UFM1 (Ubiquitin-fold modifier 1), Felis catus [A0A2I2USD4]

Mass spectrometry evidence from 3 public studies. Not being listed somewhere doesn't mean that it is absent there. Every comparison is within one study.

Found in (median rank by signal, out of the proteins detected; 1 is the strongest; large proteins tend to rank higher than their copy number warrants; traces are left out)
- connective tissue | #680 of 1800 (1 study)
- skeletal muscle | #740 of 2100 (1 study)
- oocytes | #1000 of 3200 (1 study)
- blood serum | #790 of 1600 (1 study)